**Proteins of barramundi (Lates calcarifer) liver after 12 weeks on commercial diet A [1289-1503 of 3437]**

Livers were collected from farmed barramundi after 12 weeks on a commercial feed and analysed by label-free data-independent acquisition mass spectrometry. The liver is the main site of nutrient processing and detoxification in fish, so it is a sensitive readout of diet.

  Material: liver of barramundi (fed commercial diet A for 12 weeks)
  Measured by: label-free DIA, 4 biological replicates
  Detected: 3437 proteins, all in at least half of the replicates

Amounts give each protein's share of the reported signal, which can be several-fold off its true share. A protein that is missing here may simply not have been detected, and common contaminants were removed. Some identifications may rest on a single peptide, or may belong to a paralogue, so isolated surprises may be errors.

Gene or accession	Protein id	Description	Amount (ppm)
HSPB1	A0A4W6EIL0	Heat shock protein beta-1 (Heat shock 27 kDa protein)	88
ACAP2	A0A4W6DD94	Arf-GAP with coiled-coil, ANK repeat and PH domain-containing protein (Cnt-b) (Centaurin-beta)	88
PSMD6	A0A4W6D655	26S proteasome non-ATPase regulatory subunit 6 (26S proteasome regulatory subunit RPN7)	88
CRP	I3NN26	Pentraxin family member	88
MAT2A	A0A4W6GB06	S-adenosylmethionine synthase (EC 2.5.1.6)	88
GLS2	A0A4W6E026	glutaminase (EC 3.5.1.2) (L-glutamine amidohydrolase)	87
LOC108890511	A0A4W6EGR0	Pancreatic progenitor cell differentiation and proliferation factor B (Pancreatic progenitor cell differentiation and proliferation factor a)	87
MAP2K2	A0A4W6CLN1	Dual specificity mitogen-activated protein kinase kinase 2 (EC 2.7.12.2) (ERK activator kinase 2) (MAPK/ERK kinase 2)	87
A0A4W6CQG5	A0A4W6CQG5	Alpha-mannosidase (EC 3.2.1.-)	87
DYNC1I2	A0A4W6FVM2	Dynein cytoplasmic 1 intermediate chain 2	87
LOC108891918	A0A4W6E2X2	14-3-3 protein epsilon	87
A0A4W6DJZ8	A0A4W6DJZ8	Hemopexin a	87
CCDC93	A0A4W6E104	Coiled-coil domain-containing protein 93	86
A0A4W6DPV7	A0A4W6DPV7	Myosin, heavy chain 10, non-muscle	86
CYP20A1	A0A4W6DLS3	Cytochrome P450, family 20, subfamily A, polypeptide 1	86
slc25a24	A0A4W6F6C8	Solute carrier family 25 member 24	86
NAPA	A0A4W6CJL2	N-ethylmaleimide-sensitive factor attachment protein, alpha b	86
HTT	A0A4W6F5F5	Huntingtin	86
A0A4W6D3S0	A0A4W6D3S0	Cytochrome P450, family 2, subfamily N, polypeptide 13	85
atp5if1b	A0A4W6F5H5	ATPase inhibitor, mitochondrial (ATP synthase F1 subunit epsilon)	85
MYG1	A0A4W6EE79	Myg1 exonuclease (UPF0160 protein MYG1, mitochondrial isoform X1)	85
LOC108892659	A0A4W6BS10	Protein transport protein SEC23	85
AADAT	A0A4W6D8B4	Kynurenine/alpha-aminoadipate aminotransferase, mitochondrial	85
fkbp1ab	A0A4W6BQG8	peptidylprolyl isomerase (EC 5.2.1.8)	85
DBNL	A0A4W6G5C9	Drebrin-like b	84
COL1A1	A0A4W6DZU2	Collagen, type I, alpha 1b	84
cldc1	A0A4W6CFX0	C-type lectin domain containing 1 (C-type lectin domain family 4 member E isoform X1)	84
F10	A0A4W6FTA8	coagulation factor Xa	84
COQ9	A0A4W6CZU3	Ubiquinone biosynthesis protein	84
enpp1	A0A4W6EPR2	Ectonucleotide pyrophosphatase/phosphodiesterase 1 (Ectonucleotide pyrophosphatase/phosphodiesterase family member 1)	84
ATP1A1	A0A4W6EZ16	Sodium/potassium-transporting ATPase subunit alpha	84
A0A4W6DW50	A0A4W6DW50	Epiplakin 1	84
LOC108885940	A0A4W6FTF0	Protein S100 (S100 calcium-binding protein)	83
RPE	A0A4W6CKJ9	Ribulose-phosphate 3-epimerase (EC 5.1.3.1)	83
A0A4W6EQ42	A0A4W6EQ42	C-type lectin domain-containing protein	83
A0A4W6EKA1	A0A4W6EKA1	Ig-like domain-containing protein	83
BCO2	A0A4W6BV84	Carotenoid-cleaving dioxygenase, mitochondrial (EC 1.13.11.71)	83
A0A4W6D246	A0A4W6D246	Regulator of microtubule dynamics protein 2 (Protein FAM82A1)	83
BTF3	A0A4W6F3K0	Transcription factor BTF3	83
FERMT2	A0A4W6EES7	FERM domain containing kindlin 2	83
c5	A0A4W6FLR7	Complement C5	83
prkacaa	A0A4W6FXY2	cAMP-dependent protein kinase catalytic subunit alpha (EC 2.7.11.11)	83
RTCB	A0A4W6F2W2	RNA-splicing ligase RtcB homolog (EC 6.5.1.8) (3'-phosphate/5'-hydroxy nucleic acid ligase)	83
LOC108891007	A0A4W6DJG2	Complement C1q-like protein 4	82
A0A4W6C4R4	A0A4W6C4R4	Peroxiredoxin-like 2A (Peroxiredoxin-like 2 activated in M-CSF stimulated monocytes) (Redox-regulatory protein FAM213A)	82
A0A4W6C6A2	A0A4W6C6A2	Dynein light chain	82
A0A4W6DKN8	A0A4W6DKN8	Acidic leucine-rich nuclear phosphoprotein 32 family member	82
A0A4W6C7H3	A0A4W6C7H3	Zgc:158846	82
SPR	A0A4W6DG90	Sepiapterin reductase (EC 1.1.1.153)	82
PRMT1	A0A4W6E211	type I protein arginine methyltransferase (EC 2.1.1.319)	82
GBF1	A0A4W6FHC9	Golgi-specific brefeldin A-resistance guanine nucleotide exchange factor 1	82
ACADL	A0A4W6FD72	Long-chain specific acyl-CoA dehydrogenase, mitochondrial (EC 1.3.8.8)	81
PAPSS2	A0A4W6CR65	3'-phosphoadenosine 5'-phosphosulfate synthase 2a	81
A0A4W6D9I5	A0A4W6D9I5	Glutathione S-transferase kappa (EC 2.5.1.18)	81
CYP7B1	A0A4W6CFI6	Cytochrome P450, family 7, subfamily B, polypeptide 1	81
GYS2	A0A4W6DDN8	Glycogen [starch] synthase (EC 2.4.1.11)	81
A0A4W6DZC4	A0A4W6DZC4	Antifreeze protein type IV	81
A0A4W6BMF1	A0A4W6BMF1	Junctional adhesion molecule A (Junctional adhesion molecule 1)	81
A0A4W6BNS3	A0A4W6BNS3	Lipid droplet-associated hydrolase (EC 3.1.1.13) (Lipid droplet-associated serine hydrolase)	81
PSMD7	A0A4W6DQ59	26S proteasome non-ATPase regulatory subunit 7 (26S proteasome regulatory subunit RPN8)	80
TPD52L2	A0A4W6G0K3	Tpd52 like 2b	80
ATL3	A0A4W6EXV2	Atlastin 3 (Atlastin-3 isoform X1)	80
HARS2	A0A4W6E109	histidine--tRNA ligase (EC 6.1.1.21)	80
LYZ	A0A4W6D981	lysozyme (EC 3.2.1.17)	80
OSGEP	A0A4W6G052	N(6)-L-threonylcarbamoyladenine synthase (EC 2.3.1.234) (N6-L-threonylcarbamoyladenine synthase)	80
SEL1L	A0A4W6ERA5	Protein sel-1 homolog 1 (Suppressor of lin-12-like protein 1)	80
cdc42l	A0A4W6CBX7	Cell division control protein 42 homolog (EC 3.6.5.2)	80
TMOD3	A0A4W6CEV8	Tropomodulin 2	79
gna11b	A0A4W6DZS8	Guanine nucleotide-binding protein subunit alpha	79
FUCA2	A0A4W6FQ26	Alpha-L-fucosidase (EC 3.2.1.51)	79
si:dkey-91i10.3	A0A4W6EMT7	Cytochrome P450 family 27 subfamily A member 3 (Sterol 26-hydroxylase, mitochondrial)	79
SNX5	A0A4W6C0P9	Sorting nexin	78
pyroxd2	A0A4W6CDD3	Pyridine nucleotide-disulfide oxidoreductase domain-containing protein 2	78
PPP2R2D	A0A4W6D823	Serine/threonine-protein phosphatase 2A 55 kDa regulatory subunit B	78
HUWE1	A0A4W6F1F5	HECT-type E3 ubiquitin transferase (EC 2.3.2.26)	78
SIRT5	A0A4W6FB09	NAD-dependent protein deacylase sirtuin-5, mitochondrial (EC 2.3.1.-) (Regulatory protein SIR2 homolog 5) (SIR2-like protein 5)	78
CDK5	A0A4W6CFK2	Cell division protein kinase 5	78
LOC108893942	A0A4W6DLL8	15-hydroxyprostaglandin dehydrogenase	78
rab6a	A0A4W6FLK4	RAB6A, member RAS oncogene family (Ras-related protein Rab-6A isoform X1)	78
U2AF2	A0A4W6D851	Splicing factor U2AF subunit (U2 snRNP auxiliary factor large subunit)	78
PIPOX	A0A4W6CBL6	Peroxisomal sarcosine oxidase (EC 1.5.3.1) (EC 1.5.3.7) (L-pipecolate oxidase) (L-pipecolic acid oxidase)	78
TPP1	A0A4W6FQY7	Tripeptidyl-peptidase 1 (EC 3.4.14.9) (Tripeptidyl aminopeptidase) (Tripeptidyl-peptidase I)	77
dusp22a	A0A4W6C2B1	Dual specificity phosphatase 22a (Dual specificity protein phosphatase 22-A)	77
FDFT1	A0A4W6D0Y2	Squalene synthase (SQS) (SS) (EC 2.5.1.21)	77
LOC108881730	A0A4W6DL93	Cystatin-B (Stefin-B)	77
LOC108884428	A0A4W6G7G7	carnitine O-palmitoyltransferase (EC 2.3.1.21)	77
SRPRA	A0A4W6CUM8	SRP receptor subunit alpha	77
SKIC3	A0A4W6G991	SKI3 subunit of superkiller complex (Tetratricopeptide repeat protein 37)	77
SEPHS2	A0A4W6E4Q6	selenide, water dikinase (EC 2.7.9.3)	77
INPP1	A0A4W6FUS9	Inositol polyphosphate-1-phosphatase	77
si:ch211-10a23.2	A0A4W6FD79	Galectin	77
RDH8	A0A4W6FY06	Retinol dehydrogenase (EC 1.1.1.300)	77
DUSP23	A0A4W6FPM5	Dual specificity protein phosphatase 23 (EC 3.1.3.16) (EC 3.1.3.48) (Low molecular mass dual specificity phosphatase 3)	76
A0A4W6CNR5	A0A4W6CNR5	Si:ch73-132f6.5	76
LOC108891275	A0A4W6C5W5	S-adenosylmethionine synthase (EC 2.5.1.6)	76
HPCAL1	A0A4W6F683	Hippocalcin-like protein 1	76
RAP1GDS1	A0A4W6FAA4	Rap1 GTPase-GDP dissociation stimulator 1	76
K9MXV0	K9MXV0	Chymotrypsinogen	76
LOC108891621	A0A4W6FQV0	Multiple inositol polyphosphate phosphatase 1 (EC 3.1.3.62) (EC 3.1.3.80) (2,3-bisphosphoglycerate 3-phosphatase)	76
PDHX	A0A4W6EIQ5	Dihydrolipoamide acetyltransferase component of pyruvate dehydrogenase complex (EC 2.3.1.-)	76
A0A4W6EM88	A0A4W6EM88	Protein phosphatase 1B (EC 3.1.3.16) (Protein phosphatase 2C isoform beta)	76
MYO1D	A0A4W6DYQ5	Unconventional myosin-Id	76
ggt5b	A0A4W6CKT2	Glutathione hydrolase (EC 2.3.2.2) (EC 3.4.19.13) (Gamma-glutamyltransferase) (Gamma-glutamyltranspeptidase)	76
CLIC4	A0A4W6DK54	Chloride intracellular channel protein	76
A0A4W6G9R1	A0A4W6G9R1	P-type domain-containing protein	75
UBASH3B	A0A4W6CN56	Ubiquitin associated and SH3 domain containing Bb	75
cdc42	A0A4W6FG31	Cell division control protein 42 homolog (EC 3.6.5.2)	75
UROD	A0A4W6CW63	Uroporphyrinogen decarboxylase (EC 4.1.1.37)	75
TMEM30A	A0A4W6DYS7	Cell cycle control protein	75
MTHFS	A0A4W6D1Y8	5-formyltetrahydrofolate cyclo-ligase	75
f9b	A0A4W6F1C0	Coagulation factor IX (EC 3.4.21.22) (Christmas factor)	75
FARP1	A0A4W6FY64	FERM, ARHGEF and pleckstrin domain-containing protein 1 (FERM, RhoGEF and pleckstrin domain-containing protein 1)	75
A0A4W6G5C1	A0A4W6G5C1	Cadherin-1	75
LOC108882939	A0A4W6F3R0	calcium/calmodulin-dependent protein kinase (EC 2.7.11.17)	75
NHP2	A0A4W6C8V9	H/ACA ribonucleoprotein complex subunit 2 (Nucleolar protein family A member 2)	75
LOC108879315	A0A4W6EKE7	Signal transducer and activator of transcription	75
FGR	A0A4W6CW60	Tyrosine-protein kinase (EC 2.7.10.2)	75
COL6A2	A0A4W6FKE1	Collagen type VI alpha 2 chain	75
pin1	A0A4W6DKF1	Peptidyl-prolyl cis-trans isomerase (EC 5.2.1.8)	74
RRP12	A0A4W6C457	Ribosomal RNA processing 12 homolog	74
epn1a	A0A4W6D8S6	Epsin 1a (Epsin-1 isoform X1)	74
RBX1	A0A4W6DF30	E3 ubiquitin-protein ligase RBX1 (EC 2.3.2.32) (RING-box protein 1)	74
PCCB	A0A4W6DP86	Propionyl-CoA carboxylase beta chain, mitochondrial (EC 6.4.1.3) (Propanoyl-CoA:carbon dioxide ligase subunit beta)	74
SUOX	A0A4W6F3D2	sulfite oxidase (EC 1.8.3.1)	74
TOM1L2	A0A4W6GAA0	TOM1-like protein 2 isoform X1 (Target of myb1 like 2 membrane trafficking protein)	74
ECPAS	A0A4W6G6E0	Ecm29 proteasome adaptor and scaffold (Proteasome adapter and scaffold protein ECM29)	74
CIAPIN1	A0A4W6CZP3	Anamorsin (Cytokine-induced apoptosis inhibitor 1) (Fe-S cluster assembly protein DRE2 homolog)	74
prodh2	A0A4W6G6L6	Proline dehydrogenase (EC 1.5.5.2)	74
PRCP	A0A4W6C4T5	Lysosomal Pro-X carboxypeptidase (EC 3.4.16.2) (Proline carboxypeptidase) (Prolylcarboxypeptidase)	74
NAGK	A0A4W6EHY3	N-acetyl-D-glucosamine kinase (EC 2.7.1.59) (GlcNAc kinase)	74
LOC108894880	A0A4W6FNX8	Far upstream element-binding protein 3 isoform X5	73
IDH3B	A0A4W6D2G2	Isocitrate dehydrogenase	73
KYAT3	A0A4W6CZP4	Kynurenine--oxoglutarate transaminase 3	73
NDUFV1	A0A4W6FBT7	NADH dehydrogenase [ubiquinone] flavoprotein 1, mitochondrial (EC 7.1.1.2)	73
A0A4W6DY67	A0A4W6DY67	Leucine-rich repeat-containing protein 59	73
zgc:101540	A0A4W6CZL7	long-chain-fatty-acid--CoA ligase (EC 6.2.1.3) (Long-chain-fatty-acid--CoA ligase)	73
PDXK	A0A4W6DIC1	Pyridoxal kinase (EC 2.7.1.35) (Pyridoxine kinase)	73
VMA21	A0A4W6DEV6	Vacuolar ATPase assembly factor VMA21 (Vacuolar ATPase assembly integral membrane protein vma21)	73
ANP32B	A0A4W6BSK1	Acidic leucine-rich nuclear phosphoprotein 32 family member	73
DAB2	A0A4W6FC60	DAB adaptor protein 2	73
UAP1L1	A0A4W6DR85	UDP-N-acetylglucosamine pyrophosphorylase 1, like 1 (UDP-N-acetylhexosamine pyrophosphorylase-like protein 1)	72
MVK	A0A4W6GAX1	mevalonate kinase (EC 2.7.1.36)	72
uqcrh	A0A4W6DHV3	Ubiquinol-cytochrome c reductase hinge protein	72
A0A4W6END0	A0A4W6END0	SEC24 homolog C, COPII coat complex component	72
PFDN2	A0A4W6DTA4	Prefoldin subunit 2	72
cnpy1	A0A4W6CV93	Canopy FGF signaling regulator 1 (Protein canopy-1)	72
FLAD1	A0A4W6FTR8	FAD synthase (EC 2.7.7.2) (FAD pyrophosphorylase) (FMN adenylyltransferase) (Flavin adenine dinucleotide synthase)	72
TBCB	A0A4W6CMS9	Tubulin folding cofactor B	72
SYPL2	A0A4W6BWF6	Synaptophysin-like 2a	72
FAU	A0A4W6FF42	FAU ubiquitin like and ribosomal protein S30 fusion a (FAU ubiquitin-like and ribosomal protein S30)	72
ARPC2	A0A4W6F1I2	Arp2/3 complex 34 kDa subunit	72
DDX42	A0A4W6CFI0	ATP-dependent RNA helicase DDX42 (EC 3.6.4.13) (DEAD box protein 42)	72
SRL	A0A4W6BJR9	Sarcalumenin	72
A0A4W6FSL7	A0A4W6FSL7	NACHT LRR and PYD domain-containing protein	71
pvalb3	Q5IRB2	Parvalbumin	71
A0A4W6BM90	A0A4W6BM90	Ectonucleotide pyrophosphatase/phosphodiesterase 2	71
CYTB	A0A0G2UMN4	Cytochrome b	71
KLHL28	A0A4W6D7K4	Kelch like family member 28	71
A0A4W6C5K5	A0A4W6C5K5	Laminin, gamma 1	71
ADSL	A0A4W6D577	Adenylosuccinate lyase (ASL) (EC 4.3.2.2) (Adenylosuccinase)	71
ECH1	A0A4W6FXW2	Delta(3,5)-Delta(2,4)-dienoyl-CoA isomerase, mitochondrial	71
OAT	A0A4W6F6B0	Ornithine aminotransferase (EC 2.6.1.13)	71
LOC108892052	A0A4W6E7Z8	UDP-glucuronosyltransferase (EC 2.4.1.17)	71
A0A4W6EA04	A0A4W6EA04	peptidyl-tRNA hydrolase (EC 3.1.1.29)	71
LONP1	A0A4W6BXB9	Lon protease homolog, mitochondrial (EC 3.4.21.53)	71
MAN1C1	A0A4W6BZQ1	alpha-1,2-Mannosidase (EC 3.2.1.-)	71
PHGDH	A0A4W6FMB4	D-3-phosphoglycerate dehydrogenase (EC 1.1.1.95)	70
A0A4W6CDJ2	A0A4W6CDJ2	Phosphatidylinositol-binding clathrin assembly protein	70
LOC108892168	A0A4W6DSJ5	Pentraxin family member	70
FUBP3	A0A4W6CVK4	Far upstream element (FUSE) binding protein 3 (Far upstream element-binding protein 3 isoform X1)	70
SNX7	A0A4W6EPN1	Sorting nexin-7	70
pecr	A0A4W6CDK6	Peroxisomal trans-2-enoyl-CoA reductase (EC 1.3.1.38)	70
ido1	A0A4W6G7Z4	Indoleamine 2,3-dioxygenase 1	70
dap	A0A4W6FV38	Death-associated protein 1	70
A0A4W6G6D2	A0A4W6G6D2	Zinc finger FYVE domain-containing protein	70
AIFM2	A0A4W6CEY3	Ferroptosis suppressor protein 1 (Apoptosis-inducing factor homologous mitochondrion-associated inducer of death) (p53-responsive gene 3 protein)	70
FKBP11	A0A4W6EI35	peptidylprolyl isomerase (EC 5.2.1.8)	70
SNU13	A0A4W6CS63	NHP2-like protein 1	69
NAP1L1	A0A4W6E5C4	Nucleosome assembly protein 1-like 1	69
zgc:101765	A0A4W6ENV7	Uncharacterized oxidoreductase Mvan_2161	69
ITIH2	A0A4W6D7J7	Inter-alpha-trypsin inhibitor heavy chain 2	69
HNRNPUL1	A0A4W6CEV1	Heterogeneous nuclear ribonucleoprotein U like 1	69
AIMP1	A0A4W6C9Q3	Aminoacyl tRNA synthase complex-interacting multifunctional protein 1a (Aminoacyl tRNA synthetase complex interacting multifunctional protein 1a)	69
LOC108903140	A0A4W6EZF7	Prolyl endopeptidase (EC 3.4.21.-)	69
OPTN	A0A4W6F429	Optineurin	69
sumo3a	A0A4W6EDB4	Small ubiquitin-related modifier (SUMO)	69
ARSD	A0A4W6EZG9	Arylsulfatase D	69
A0A4W6C6U3	A0A4W6C6U3	Serpin domain-containing protein	68
TMEM258	A0A4W6DXF1	Dolichyl-diphosphooligosaccharide-protein glycosyltransferase subunit TMEM258 (Transmembrane protein 258)	68
HEBP2	A0A4W6D927	Heme binding protein 2	68
CTSB	A0A4W6G0W8	Cathepsin B (EC 3.4.22.1)	68
NMT1	A0A4W6FJ90	Glycylpeptide N-tetradecanoyltransferase (EC 2.3.1.97)	68
EFTUD2	A0A4W6FJL8	116 kDa U5 small nuclear ribonucleoprotein component (U5 snRNP-specific protein, 116 kDa)	68
CDV3	A0A4W6CVD3	Carnitine deficiency-associated gene expressed in ventricle 3 (Protein CDV3 homolog isoform X1)	68
klc1b	A0A4W6C6Y2	Kinesin light chain	68
A0A4W6F7W7	A0A4W6F7W7	LRRNT domain-containing protein	68
ppp1r7	A0A4W6DSA9	Protein phosphatase 1 regulatory subunit 7 (Protein phosphatase 1 regulatory subunit 22)	68
MGLL	A0A4W6G7I5	Monoglyceride lipase	68
HIBADH	A0A4W6DJW5	3-hydroxyisobutyrate dehydrogenase (HIBADH) (EC 1.1.1.31)	68
ACBD3	A0A4W6D8I5	Golgi resident protein GCP60 (Acyl-CoA-binding domain-containing protein 3) (Golgi complex-associated protein 1) (Golgi phosphoprotein 1)	68
atox1	A0A4W6CMR4	Copper transport protein ATOX1 (Metal transport protein ATX1)	68
PLPBP	A0A4W6BQK8	Pyridoxal phosphate homeostasis protein (PLP homeostasis protein) (Proline synthase co-transcribed bacterial homolog protein)	68
SRSF5	A0A4W6FW38	Serine/arginine-rich splicing factor 5 (Delayed-early protein HRS) (Pre-mRNA-splicing factor SRP40) (Splicing factor, arginine/serine-rich 5)	68
zgc:63587	A0A4W6BZI4	Zgc:63587	67
GRPEL1	A0A4W6DFX8	GrpE protein homolog	67
ANKMY2	A0A4W6CBN5	Ankyrin repeat and MYND domain-containing protein 2	67
PSMD8	A0A4W6CFI7	26S proteasome non-ATPase regulatory subunit 8 (26S proteasome regulatory subunit RPN12)	67
FIS1	A0A4W6CNT6	Mitochondrial fission 1 protein	67
ALDH18A1	A0A4W6C3B2	Delta-1-pyrroline-5-carboxylate synthase	67
A0A4W6E991	A0A4W6E991	UBC core domain-containing protein	67
NDUFB8	A0A4W6F632	NADH dehydrogenase [ubiquinone] 1 beta subcomplex subunit 8, mitochondrial (Complex I-ASHI) (NADH-ubiquinone oxidoreductase ASHI subunit)	67
zgc:194887	A0A4W6EPQ5	Fibrinogen-like protein 1-like protein (Zgc:194887)	67
A0A4W6DDC7	A0A4W6DDC7	Cytochrome P450, family 2, subfamily X, polypeptide 9	67
LOC108877308	A0A4W6DBM1	trypsin (EC 3.4.21.4)	67
CDK5RAP3	A0A4W6DYS5	CDK5 regulatory subunit associated protein 3	67